Homo sapiens TMIGD2 – Transmembrane and immunoglobulin domain-containing protein 2

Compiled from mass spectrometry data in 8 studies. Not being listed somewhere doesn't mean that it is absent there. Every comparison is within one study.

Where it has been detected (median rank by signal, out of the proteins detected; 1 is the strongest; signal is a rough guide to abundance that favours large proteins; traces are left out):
* CD4+ T cells  #3800 of 7700 (2 studies, 3400 to 4100)
* SH-SY5Y cells  #5000 of 8700 (1 study)
* KCNR cells  #5200 of 8700 (1 study)
* MAST109 cells  #5900 of 8700 (1 study)

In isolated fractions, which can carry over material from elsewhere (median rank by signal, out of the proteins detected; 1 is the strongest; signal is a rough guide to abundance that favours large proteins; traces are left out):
* SH-SY5Y cells, plasma membrane  #1100 of 4600 (1 study)
* NBL-S cells, plasma membrane  #1100 of 4800 (1 study)

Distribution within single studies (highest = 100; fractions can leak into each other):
* TOM-1 cells cell surface 100, KOPN-8 cells cell surface 5, BEL-1 cells cell surface 3
* COG-LL-317 cells 100, TALL-104 cells 57, MOLT-13 cells 55, P12-ICHIKAWA cells 51, down to MOLT-16 cells 3

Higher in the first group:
* tazemetostat vs DMSO, wild-type HIV-1 infection [human CD4+ T cells infected in vitro with wild-type HIV-1]: 1.7-fold (n=6)

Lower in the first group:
* stimulation (anti-CD3/CD28, IL-12, IL-18, 18 h) vs IL-2 only [IL-2 expanded human MAIT cells isolated from blood and cultured]: 1.7-fold (n=4)